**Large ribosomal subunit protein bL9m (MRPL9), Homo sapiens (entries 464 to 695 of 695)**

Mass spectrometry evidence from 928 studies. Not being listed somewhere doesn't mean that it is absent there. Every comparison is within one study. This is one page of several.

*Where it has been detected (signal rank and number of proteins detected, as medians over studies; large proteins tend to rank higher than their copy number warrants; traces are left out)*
- A673 cells	rank 3000 of 5900 (2 studies, 2800 to 3300)
- primary hepatocytes	rank 2900 of 5400 (2 studies, 2900 to 3000)
- peripheral blood leukemia cells	rank 3000 of 5600 (3 studies, 2200 to 3100)
- esophagus	rank 3100 of 5900 (2 studies, 2400 to 3800)
- RCC4 cells	rank 3200 of 6300 (1 study)
- CD4+CCR6+ T cells	rank 2800 of 5000 (1 study)
- fibroblasts (Homo sapiens with Murine respirovirus)	rank 3400 of 7300 (1 study)
- ovarian tumor	rank 3400 of 7300 (3 studies, 2900 to 3500)
- kidney tubular epithelial cells	rank 3900 of 9200 (1 study)
- Mono-Mac-6 cells	rank 3100 of 6000 (1 study)
- OCI-Ly1 cells	rank 3600 of 7900 (1 study)
- HFFF-TERT fibroblasts (Homo sapiens with Human betaherpesvirus 5)	rank 3400 of 7000 (2 studies, 3300 to 3400)
- peripheral blood AML blasts	rank 3000 of 5500 (1 study)
- cardiac fibroblasts	rank 2600 of 3900 (1 study)
- myotubes	rank 2800 of 4800 (1 study)
- HCT-15 cells	rank 3100 of 5900 (2 studies, 2500 to 3700)
- adrenal gland	rank 3200 of 6300 (1 study)
- A549-ACE2 cells (Homo sapiens with Severe acute respiratory syndrome-related coronavirus)	rank 3100 of 5700 (1 study)
- lung tumor	rank 3400 of 6800 (2 studies, 2700 to 4100)
- keratinocytes	rank 2700 of 4300 (3 studies, 2500 to 2900)
- synovial fibroblasts	rank 3200 of 6000 (1 study)
- MUTZ-3 cells	rank 2700 of 4200 (1 study)
- A1847 cells	rank 2700 of 4400 (1 study)
- ML-2 cells	rank 3100 of 5800 (1 study)
- hepatocytes	rank 3000 of 5100 (3 studies, 2100 to 3400)
- iPSC-derived cortical neurons	rank 3100 of 5500 (2 studies, 2800 to 3400)
- 451Lu cells	rank 2600 of 4000 (1 study)
- A549-hACE2 cells	rank 3400 of 6700 (1 study)
- cerebellum	rank 2600 of 3800 (1 study)
- head and neck squamous cell carcinoma tumor	rank 4000 of 9200 (1 study)
- tonsil	rank 3000 of 5000 (1 study)
- A549-hACE2 cells (Homo sapiens with Severe acute respiratory syndrome coronavirus 2)	rank 3400 of 6700 (1 study)
- Flp-In 293 cells	rank 3700 of 7700 (1 study)
- OVCAR-8 cells	rank 3300 of 6000 (1 study)
- kidney organoids	rank 2700 of 4200 (1 study)
- C-28/I2 cells	rank 2600 of 3800 (1 study)
- 1BR3-hTERT cells	rank 3600 of 7400 (1 study)
- lentoid bodies	rank 3900 of 8700 (1 study)
- acute myeloid leukemia cells	rank 2800 of 4300 (1 study)
- ovarian clear cell carcinoma cells	rank 3300 of 6100 (1 study)
- NALM-6 cells	rank 3800 of 8100 (1 study)
- subcutaneous adipose tissue	rank 2700 of 3900 (1 study)
- hippocampal graft (Homo sapiens with Mus musculus)	rank 3700 of 7600 (1 study)
- MCF7 and T47D cells	rank 3700 of 7400 (1 study)
- cortical organoids	rank 3000 of 4800 (1 study)
- lung microvascular endothelial cells	rank 2900 of 4600 (1 study)
- midbrain organoids	rank 3400 of 6300 (1 study)
- hTERT RPE-1 cells	rank 3800 of 7800 (2 studies, 3300 to 4400)
- HLE-B3 cells	rank 3000 of 4600 (1 study)
- pancreatic duct-like organoids	rank 3200 of 5200 (2 studies, 3000 to 3400)
- iPS cells	rank 2900 of 4300 (3 studies, 2100 to 3000)
- ERα-CALUX cells	rank 3100 of 4700 (1 study)
- memory T cells	rank 3300 of 5500 (1 study)
- synovial membrane	rank 3800 of 7000 (1 study)
- pancreas	rank 3600 of 6300 (2 studies, 3100 to 4200)
- hepatic stellate cells	rank 3700 of 6400 (1 study)
- peripheral blood mononuclear cells	rank 3600 of 6100 (4 studies, 2600 to 3900)
- aortic smooth muscle cells	rank 3300 of 5300 (1 study)
- medulloblastoma	rank 4000 of 7700 (2 studies, 3500 to 4600)
- DU145 cells	rank 3600 of 6200 (2 studies, 3400 to 3800)
- CD34+ hematopoietic stem/progenitor cells	rank 3900 of 7000 (1 study)
- testis	rank 3600 of 5700 (1 study)
- naive T cells	rank 3500 of 5400 (1 study)
- pelvis	rank 3500 of 5400 (1 study)
- MRC-5 cells (Homo sapiens with Simian adenovirus Y25 with Severe acute respiratory syndrome coronavirus 2)	rank 3700 of 5900 (1 study)
- kidney tubules	rank 3400 of 5000 (1 study)
- monocyte-derived macrophages	rank 3700 of 5800 (4 studies, 2100 to 3700)
- MRC-5 cells	rank 3700 of 5900 (1 study)
- metastatic pancreatic ductal adenocarcinoma tumor	rank 4000 of 7000 (1 study)
- liver spheroids	rank 3800 of 5900 (1 study)
- HCCLM3 cells	rank 3800 of 5800 (1 study)
- iPSC-derived midbrain progenitor cells	rank 4200 of 6700 (1 study)
- NCI-H1568 cells	rank 4400 of 7200 (1 study)
- LM2 cells	rank 4500 of 7400 (1 study)
- HFFF2 cells	rank 4300 of 6700 (1 study)
- exocrine pancreas parenchyma	rank 4100 of 5900 (1 study)
- NCI-H929 cells	rank 4900 of 8500 (1 study)
- HFFF2 cells (Homo sapiens with Human betaherpesvirus 5)	rank 4400 of 6800 (1 study)
- iPSC-derived neuronal cells	rank 4800 of 7600 (1 study)
- KBM-7 cells	rank 4900 of 7500 (1 study)
- JJN-3 cells	rank 5200 of 8400 (1 study)

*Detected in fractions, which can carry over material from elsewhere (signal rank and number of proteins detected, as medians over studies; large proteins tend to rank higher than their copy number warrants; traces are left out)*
- HEK293T cells, mitoribosomes	rank 37 of 580 (1 study)
- mammary epithelial cells, ribosomes	rank 120 of 880 (1 study)
- HEK293T cells, SEC61b-positive ER membrane vesicles	rank 260 of 1700 (1 study)
- HEK293T cells, mitochondria	rank 340 of 2800 (3 studies, 310 to 410)
- K562 cells, mitochondria	rank 370 of 3100 (1 study)
- HAP1 cells, mitochondria	rank 350 of 2700 (1 study)
- HEK293 cells, polysome fractions 11-20	rank 370 of 2300 (1 study)
- induced pluripotent stem cells, mitochondria-enriched membranes	rank 460 of 3300 (1 study)
- umbilical vein endothelial cells, mitochondria	rank 440 of 2900 (1 study)
- HEK293 cells, polysome fractions 9-10	rank 470 of 2900 (1 study)
- HCT116 cells, mitochondria	rank 460 of 2700 (1 study)
- K562 cells, mitochondria soluble fraction	rank 420 of 2200 (1 study)
- IMR-90 cells, insoluble fraction	rank 780 of 7300 (1 study)
- SH-SY5Y cells, mitochondria	rank 510 of 3000 (1 study)
- MOLM-13 cells, mitochondria	rank 440 of 2100 (1 study)
- U2OS cells, mitochondria-enriched membranes	rank 670 of 3900 (1 study)
- U2OS cells, mitochondrial membranes	rank 660 of 3600 (1 study)
- HEK293 cells, mitochondria	rank 600 of 2900 (7 studies, 460 to 810)
- glioblastoma cells, mitochondria-associated membranes	rank 1000 of 7500 (1 study)
- fibroblasts, mitochondria	rank 600 of 2300 (1 study)
- HAP1 cells, nucleus	rank 620 of 2400 (1 study)
- fibroblasts, mitochondria-enriched membranes	rank 710 of 3100 (1 study)
- AMO-1 cells, cell surface	rank 740 of 3300 (1 study)
- HEK293F cells, microsomes	rank 790 of 3500 (1 study)
- HEK293T cells, REEP5-positive ER membrane vesicles	rank 820 of 3700 (1 study)
- IMR-90 cells, soluble fraction	rank 1200 of 7100 (1 study)
- umbilical vein endothelial cells, mitochondria (Homo sapiens with Acinetobacter baumannii)	rank 700 of 2600 (1 study)
- SK-N-AS cells, plasma membrane	rank 920 of 4400 (1 study)
- pancreatic cancer cell lines, nucleus	rank 780 of 2800 (1 study)
- foreskin fibroblasts, cytoplasm	rank 1500 of 5900 (1 study)
- RPE1 cells, chromatin	rank 1300 of 4600 (1 study)
- HEK293T cells, microsomes	rank 1500 of 5600 (1 study)
- SK-N-BE(2)-C cells, plasma membrane	rank 1400 of 4900 (1 study)
- HCT116 cells, nucleus	rank 1400 of 4700 (1 study)
- PC-3 cells, membranes	rank 1400 of 4600 (1 study)
- engineered vascular tissue, ECM-enriched extract (guanidine)	rank 2000 of 7800 (1 study)
- fibroblasts, organelles	rank 1900 of 6700 (1 study)

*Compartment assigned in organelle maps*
- mitochondrion	U2OS cells, Flp-In 293 cells, MRC-5 cells, fibroblasts, liver, HEK293 cells, SGBS adipocytes, THP-1 cells, iNeurons, CFBE41o- cells, A549 cells

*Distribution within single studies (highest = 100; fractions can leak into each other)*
- EBV B lymphoblastoid cells cell surface 100, RS4;11 cells cell surface 75, BV-173 cells cell surface 55, SEM cells cell surface 43, down to SUP-B15 cells cell surface 26
- HL-60 cells 100, SD-1 cells 84, PLB-985 cells 76, SIG-M5 cells 74, down to Kasumi-1 cells 26
- KYSE-270 cells 100, TT cells 99, SU.86.86 cells 84, COR-L24 cells 31
- foreskin fibroblasts 100, embryonic stem cells 52, 2102Ep cells 30
- fractions of trophectoderm stem cells: nanovesicles 100, whole 49
- HepG2 cells 100, SNU-387 cells 70, HuH-1 cells 67, HLF cells 65, down to SNU-182 cells 44
- Panc 10.05 cells 100, MIA PaCa-2 cells 21, SW1990 cells 20, HPAC cells 17, down to PANC-1 cells 10
- HepG2 cells 100, PH5CM-LTb1 cells 70, SNU-387 cells 70, HuH-1 cells 67, down to SNU-182 cells 44
- fractions of neural stem cells: cytosol 100, whole 92, nucleus 48
- MCF10A cells 100, MDA-MB-231 cells 20, BT-549 cells 14
- fractions of HEK293T cells: REEP5-positive ER membrane vesicles 100, whole 48, microsomes 35
- fractions of HEK293T cells: SEC61b-positive ER membrane vesicles 100, microsomes 21, whole 18
- fractions of MDA-MB-231 cells: motile vesicles 100, blebbisomes 45, large extracellular vesicles 9, small extracellular vesicles 2

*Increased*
- human 22Rv1 prostate cancer cells vs human RWPE-1 benign prostate epithelial cells | 22Rv1 prostate cancer cells vs benign RWPE-1 cells, both in MEM | 1.6x (n=3)
- human bone marrow-derived mesenchymal stromal cells expanded in culture | adipogenic differentiation (14 days) vs undifferentiated | 1.9x (n=5)
- brain microvessels isolated from post-mortem human cortex | development group (neonates and infants) vs children and adults | 3.5x (n=10)
- adipocytes differentiated in culture from stromal vascular fraction cells of human subcutaneous adipose tissue | rosiglitazone vs solvent control | 2.5x (n=7)
- human HCT116 colorectal cancer cells | BRG1 knockout after 8 months vs early time point | 1.4x (n=2)
- hepatic progenitor cells (day 9 of differentiation) derived from human embryonic stem cells | HNF4A SUMO consensus motif mutant (K365R, D367A) vs wild type, at day 9 | 1.7x (n=4)
- human HMC3 microglial cells | narciclasine (24 h) vs DMSO | 1.6x (n=3)
- human iPSC-derived cardiomyocytes | day 60 vs day 5 of maturation, wild type | 7.8x (n=3)
- human iPSC-derived cardiomyocytes | day 60 vs day 5 of maturation, cTnC D65A mutant | 11x (n=3)
- human Ff-I01 iPSCs differentiated into hepatocyte-like cells in 2D culture | day 17 of differentiation vs day 0 iPSCs | 1.7x (n=2)
- iPSC-derived kidney organoids at day 25 of differentiation | hypoxia (1% O2, 48 h) then 5-day normoxic recovery vs normoxia at day 25 | 1.7x (n=4)
- liver tissue from patients with hepatocellular carcinoma | hepatocellular carcinoma tumor vs adjacent non-tumor tissue | 2.8x (n=124)
- human LNCaP prostate cancer cells vs human RWPE-1 benign prostate epithelial cells | LNCaP prostate cancer cells vs benign RWPE-1 cells, both in MEM | 1.5x (n=3)
- human MM.1S multiple myeloma cells | E14 (1 µM, 18 h) vs DMSO | 1.6x (n=4)
- human SH-SY5Y neuroblastoma cells | FT671 vs DMSO, undifferentiated | 2.1x (n=3)
- human THP-1 cells | Semliki Forest virus infection vs mock | 1.7x (n=4)

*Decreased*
- differentiated polarized monolayers of human ARPE-19 cells | LPS (24 h) vs untreated | 2.2x (n=3)
- human BE(2)-C MYCN-amplified neuroblastoma cells | MitoQ vs untreated | 1.6x (n=3)
- human BT-549 breast cancer cells vs human MCF-10A breast epithelial cells | BT-549 triple-negative breast cancer cells vs non-tumorigenic MCF-10A cells | 7.1x (n=9)
- human BxPC-3 pancreatic ductal adenocarcinoma cells | RS-35d (20 µM, 24 h) vs DMSO vehicle | 2x (n=3)
- cultured human cancer cells | IMT1 (24 h) vs untreated | 2.1x (n=5)
- cultured human cancer cells | IMT1 (48 h) vs untreated | 3.3x (n=5)
- cultured human cancer cells | IMT1 (96 h) vs untreated | 4.1x (n=5)
- engineered cardiac microtissues from human embryonic stem cell-derived cardiomyocytes and fibroblasts | hESC-macrophage engraftment vs no macrophages, day 3 | 1.8x (n=7)
- human cerebral organoids derived from stem cells | day 43 vs day 0 of differentiation | 1.5x (n=4)
- human cerebral organoids derived from stem cells | day 70 vs day 0 of differentiation | 1.9x (n=4)
- human cerebral organoids derived from stem cells | day 120 vs day 0 of differentiation | 1.9x (n=4)
- human CHLA-25 Ewing sarcoma cells with doxycycline-inducible EWSR1-ERG shRNA | doxycycline-induced EWSR1-ERG knockdown vs untreated | 2.3x (n=3)
- human DU145 prostate cancer cells | GC7 vs untreated | quantified only in DU145 control (n=3)
- human EW-3 Ewing sarcoma cells with doxycycline-inducible EWSR1-ERG shRNA | doxycycline-induced EWSR1-ERG knockdown vs untreated | 2.6x (n=3)
- human HCT116 colon cancer cells | 20 µM berberine vs DMSO control | quantified only in control (n=3, technical repeats)
- human HEK293 cells | MRPS27 knockout vs wild type | 1.8x (n=4)
- mitochondria isolated from human HEK293 cells | GTPBP8 knockout vs wild type | 1.8x (n=3)
- human HEK293 cells | MFN2 knockout vs wild type | 1.6x (n=5)
- human HEK293 cells | COX6B1 knockout vs wild type | 2.1x (n=3)
- human HEK293 cells | ATP5F1B knockout vs wild type | 2x (n=3)
- human HEK cells with inducible His-tagged SPG7 | doxycycline-induced SPG7 E409Q vs uninduced (DMSO) | 1.6x (n=5)
- human HEK293T cells | chronic heat stress 39 °C for 4 days vs 37 °C, Hsp90α knockout | 1.8x (n=3)
- human induced pluripotent stem cells undergoing hepatogenic differentiation | day 12 of hepatogenic differentiation vs day 0 undifferentiated | 1.9x (n=4)
- immature hepatocytes (day 16 of differentiation) derived from human embryonic stem cells | HNF4A DNA-binding domain deletion vs wild type, at day 16 | 1.6x (n=4)
- human HT-1080 fibrosarcoma cells | elesclomol with CuCl2 vs vehicle (DMSO) | 1.4x (n=3)
- human HT-29 colorectal adenocarcinoma cells | 25 µM mitragynine (24 h) vs DMSO vehicle | 1.5x (n=5)
- human imBMEP-A immortalized bone marrow erythroid progenitor cells | day 7 vs day 0 of differentiation | 3.2x (n=8)
- proliferative early-passage human IMR90 lung fibroblasts | hydrogen peroxide (2 h, lysed 24 h later) vs untreated | 2.2x (n=3)
- H9 human embryonic stem cells differentiating into induced neurons by NGN2 induction | day 6 vs day 0 of neuronal differentiation | 1.4x (n=2)
- H9 human embryonic stem cells differentiating into induced neurons by NGN2 induction | day 8 vs day 0 of neuronal differentiation | 1.4x (n=2)
- H9 human embryonic stem cells differentiating into induced neurons by NGN2 induction | day 10 vs day 0 of neuronal differentiation | 1.4x (n=2)
- H9 human embryonic stem cells differentiating into induced neurons by NGN2 induction | day 12 vs day 0 of neuronal differentiation | 1.6x (n=2)
- human iPSC-derived NGN2-induced glial-free excitatory neurons (igNeurons) differentiated from iPSCs | 9 days of differentiation vs undifferentiated iPSCs | 1.6x (n=3)
- human JeKo-1 mantle cell lymphoma cells with CRISPR activation | CTL019 CAR-T cells (3 days) vs no CAR-T cells, non-targeting control | 1.6x (n=3)
- left ventricular myocardial tissue of human adults | aortic valve stenosis vs mitral valve regurgitation | 1.7x (n=17)
- human LUHMES cells differentiated towards neurons in culture | day 15 of differentiation vs day 0, wild type | 1.5x (n=3)
- human MCF7 breast cancer cells | long-term estrogen-deprived (LTED) cells in their own estrogen-free medium vs parental cells in normal medium | 1.6x (n=3)
- human MDA-MB-231 triple-negative breast cancer cells | TR-57 (150 nM, 48 h) vs DMSO vehicle | 3.5x (n=11)
- human MDA-MB-231 breast cancer cells vs human MCF-10A breast epithelial cells | MDA-MB-231 triple-negative breast cancer cells vs non-tumorigenic MCF-10A cells | 4.9x (n=9)
- human MOLM-14 acute myeloid leukemia cells | 100 nM crenolanib vs DMSO control | 1.4x (n=3)
- primary human myotubes differentiated in culture from skeletal muscle myoblasts in serum-free medium | day 10 vs day 1 of differentiation, without IGF1 | 2x (n=4)
- primary human myotubes differentiated in culture from skeletal muscle myoblasts in serum-free medium | day 10 vs day 1 of differentiation, with IGF1 | 1.6x (n=4)
- human PC3 prostate cancer cells vs human RWPE-1 benign prostate epithelial cells | PC3 prostate cancer cells vs benign RWPE-1 cells, both in MEM | 1.6x (n=3)
- human ReNcell neural stem cells differentiated into neurons | day 8 vs day 0 of neuronal induction, 2D culture | 1.4x (n=2)
- in vitro differentiated human SGBS adipocytes | 10 µM TBBPA vs DMSO (8 days) | 2.8x (n=4)
- human SKOV3-IP1 ovarian cancer cells | 500 nM decitabine vs untreated | 1.5x (n=3)
- human U1 promonocytic cells latently infected with HIV-1 | DON vs untreated | 1.7x (n=3)
- human U1 promonocytic cells latently infected with HIV-1 | DON plus prostratin vs untreated | 1.8x (n=3)
- human U937 promonocytic cells | DON plus prostratin vs untreated | 1.5x (n=3)

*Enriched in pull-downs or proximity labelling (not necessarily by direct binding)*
- GFP pull-downs from chromatin-enriched fractions of human cells | GFP-ELOF1 pull-down vs GFP alone, untreated | quantified only in ELOF1 (n=4)
- anti-EZH2 pull-downs from human DIPG007 diffuse midline glioma cells vs anti-IgG control pull-downs from human DIPG007 diffuse midline glioma cells | EZH2 pull-down vs IgG control | quantified only in EZH2 IP (n=3)
- tagged-bait pull-downs from human Flp-In T-REx 293 cells | ADAR1 p110 wild-type bait vs GFP control bait, no interferon | quantified only in p110 WT untreated (n=3)
- tagged-bait pull-downs from human Flp-In T-REx 293 cells | ADAR1 p150 EAA mutant bait vs GFP control bait, no interferon | quantified only in p150 EAA untreated (n=3)
- tagged-bait pull-downs from human Flp-In T-REx 293 cells | ADAR1 p110 wild-type bait vs GFP control bait, interferon treated | quantified only in p110 WT IFN (n=3)
- tagged-bait pull-downs from human Flp-In T-REx 293 cells | ADAR1 p150 EAA mutant bait vs GFP control bait, interferon treated | quantified only in p150 EAA IFN (n=3)
- immunoprecipitates from cytoplasmic extracts of human HCT116 cells | hnRNP U immunoprecipitation vs control IgG | quantified only in hnRNP U IP (n=4)
- streptavidin pull-downs of biotinylated proteins from mitochondria of human HEK293 Flp-In T-REx cells expressing BirA* fusions | GTPBP8-BirA* vs mitochondrial targeting sequence-BirA* control | 56x (n=3)
- streptavidin pull-downs of biotinylated proteins from mitochondria of human HEK293 Flp-In T-REx cells expressing BirA* fusions | GTPBP8 S124A-BirA* vs mitochondrial targeting sequence-BirA* control | 18x (n=3)
- streptavidin pull-downs of biotin-labelled proteins from human HEK293 cells expressing mitochondrial matrix-targeted APEX2 | MTS-APEX2 labelling pull-down vs negative control | quantified only in MTS-APEX2 (n=3)
- GFP-Trap pull-downs from human HEK293 cells overexpressing EGFP-tagged constructs | EGFP-MAST1 truncation mast27 pull-down vs EGFP alone | quantified only in MAST1 trunc 27 (n=3)
- GFP-Trap pull-downs from human HEK293 cells overexpressing EGFP-tagged constructs | EGFP-MAST1 truncation mast116 pull-down vs EGFP alone | quantified only in MAST1 trunc 116 (n=3)
- antibody-guided proximity-labeling pull-downs from human HEK293T cells | anti-TOMM20 antibody vs control IgG | 4.8x (n=3)
- anti-FLAG pull-downs from human HEK293T cells | NDUFAB1-FLAG pull-down vs wild-type control pull-down | 2.9x (n=3)
- anti-FLAG pull-downs from mitochondria of human HEK293T Flp-In T-REx cells | GTPBP5::FLAG pull-down vs control HEK293T FLAG pull-down | 20x (n=2)
- Strep-Tactin pull-downs from human HEK293T cell lysate | H1.2 pull-down vs empty beads | 40x (n=3)
- Strep-tag pull-downs from human HEK293T cell lysate with recombinant H1.2 bait vs Strep-tag pull-downs from human HEK293T cell lysate with no bait protein | H1.2 pull-down vs beads only | 430x (n=3)
- human 293T cells | organic solvent extraction of cross-linked nucleic acid-protein complexes vs total cell lysate | 7.9x (n=3)
- Af1521 macrodomain pull-downs from human HEK293T cells expressing YFP-PARP14 vs empty control-bead pull-downs from human HEK293T cells expressing YFP-PARP14 | Af1521 beads vs empty beads, with macrodomain 1 mutant PARP14 expressed | quantified only in MD1 Af1521 (n=5, technical repeats)
- anti-FLAG pull-downs from human HEK293T cells transfected with 3xFLAG-tagged constructs | 3xFLAG-SidL-H571A pull-down vs 3xFLAG-GFP pull-down | 6x (n=3)
- anti-FLAG pull-downs from human HEK293T cells | Flag-YTHDC1 pull-down vs empty vector pull-down | 9.3x (n=3)
- anti-HA pull-downs from human Huh7.5 hepatoma cells | HA-tagged IGF2BP2 pull-down vs empty-vector control pull-down, mock-infected | quantified only in IGF2BP2 mock (n=5)
- anti-HA pull-downs from human Huh7.5 hepatoma cells | HA-tagged IGF2BP2 pull-down vs empty-vector control pull-down, Zika virus-infected | quantified only in IGF2BP2 ZIKV (n=5)
- RIME pull-downs from human MCF7 cells | anti-ER pull-down vs rabbit IgG, both Nutlin-treated | 3.1x (n=4)
- anti-GFP pull-downs from human MDA-MB-231 cells expressing SRSF7-GFP vs anti-GFP pull-downs from human MDA-MB-231 cells expressing GFP | SRSF7-GFP pull-down vs GFP alone, both with DMSO-free untreated cells | 7.7x (n=4)
- nuclear anti-HSL immunoprecipitates from human preadipocytes vs nuclear anti-IgG immunoprecipitates from human preadipocytes | nuclear HSL immunoprecipitation vs IgG control | quantified only in HSL IP (n=3)

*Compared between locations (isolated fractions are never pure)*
- Homo sapiens CD4+ T cells | membrane/organelle fraction vs cytosol, resting cells | 4.9x higher (n=3)
- Homo sapiens | embryonic stem cells vs foreskin fibroblasts | 1.8x lower (n=3)
- Homo sapiens HEK293F cells | nuclear fraction vs cytoplasmic fraction | 1.6x higher (n=4)
- Homo sapiens | HepG2 cells vs PH5CH hepatocytes | 1.8x higher (n=3)
- Homo sapiens | HT-29 cells vs iPSCs | 1.4x higher (n=3)
- extracellular vesicles from human MDA-MB-231 breast cancer cells | MoVes vs small EVs | 42x higher (n=3)
- human neural stem cells | nucleus vs whole cell input | 1.9x lower (n=4)
- human neural stem cells | nucleus vs cytosol | 1.9x lower (n=4)
- Homo sapiens | SCC-25 cells vs HSC-6 cells | 1.7x lower (n=3)